**SCO1 protein homolog (ypmQ) in Bacillus subtilis [P54178]**

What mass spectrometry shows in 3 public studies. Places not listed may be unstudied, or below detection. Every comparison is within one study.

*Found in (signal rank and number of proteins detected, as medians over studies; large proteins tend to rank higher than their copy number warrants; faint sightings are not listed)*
• spores | rank 800 of 1300 (1 study)
• pellicle biofilm | rank 1200 of 2500 (1 study)
• cultured cells | rank 1400 of 2200 (1 study)

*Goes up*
• 20 h vs 8 h of biofilm growth, in pellicle biofilm of Bacillus subtilis NCIB 3610: 1.7× (n=3)
• 32 h vs 8 h of biofilm growth, in pellicle biofilm of Bacillus subtilis NCIB 3610: 1.8× (n=3)